# PC 18:1_19:0

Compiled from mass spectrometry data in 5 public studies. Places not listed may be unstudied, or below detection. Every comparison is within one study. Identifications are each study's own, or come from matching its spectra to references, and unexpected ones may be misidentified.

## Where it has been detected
- 17CM98 cells (Canis lupus familiaris) [1 study]
- Abram cells (Canis lupus familiaris) [1 study]
- Angus cells (Canis lupus familiaris) [1 study]
- Bliley cells (Canis lupus familiaris) [1 study]
- C2 cells (Canis lupus familiaris) [1 study]
- CML10C2 cells (Canis lupus familiaris) [1 study]
- CML6M cells (Canis lupus familiaris) [1 study]
- CMT12 cells (Canis lupus familiaris) [1 study]
- CMT27 cells (Canis lupus familiaris) [1 study]
- CTAC cells (Canis lupus familiaris) [1 study]
- Cindy-HSA cells (Canis lupus familiaris) [1 study]
- D17 cells (Canis lupus familiaris) [1 study]
- DH82 cells (Canis lupus familiaris) [1 study]
- Den-HSA cells (Canis lupus familiaris) [1 study]
- Gracie cells (Canis lupus familiaris) [1 study]
- HMPOS cells (Canis lupus familiaris) [1 study]
- Jones cells (Canis lupus familiaris) [1 study]
- Kinsey cells (Canis lupus familiaris) [1 study]
- McKinley cells (Canis lupus familiaris) [1 study]
- Moresco cells (Canis lupus familiaris) [1 study]
- Nike cells (Canis lupus familiaris) [1 study]
- OS24 cells (Canis lupus familiaris) [1 study]
- OSA8 cells (Canis lupus familiaris) [1 study]
- PARKS cells (Canis lupus familiaris) [1 study]
- SB cells (Canis lupus familiaris) [1 study]
- STSA-1 cells (Canis lupus familiaris) [1 study]
- Tyler1 cells (Canis lupus familiaris) [1 study]
- Tyler2 cells (Canis lupus familiaris) [1 study]
- Yamane cells (Canis lupus familiaris) [1 study]
- dedifferentiated liposarcoma cells (Homo sapiens) [1 study]
- U2OS cells (Homo sapiens) [1 study]
- liver (Mus musculus) [1 study]
- liver tumor (Mus musculus) [1 study]
- cultured cells (Mycoplasma mycoides) [1 study]